NDUFS4 NADH dehydrogenase [ubiquinone] iron-sulfur protein 4, mitochondrial, Macaca mulatta [F7AVF8]

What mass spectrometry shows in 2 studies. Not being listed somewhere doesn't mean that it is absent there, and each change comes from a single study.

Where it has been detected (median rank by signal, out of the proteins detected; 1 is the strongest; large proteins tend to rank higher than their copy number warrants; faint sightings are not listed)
• stomach	no. 950 of 6600 (1 study)
• primary visual cortex	no. 450 of 1200 (1 study)
• dorsolateral prefrontal cortex	no. 530 of 1100 (1 study)
• ileocecum	no. 1300 of 5300 (1 study)
• entorhinal cortex	no. 750 of 1300 (1 study)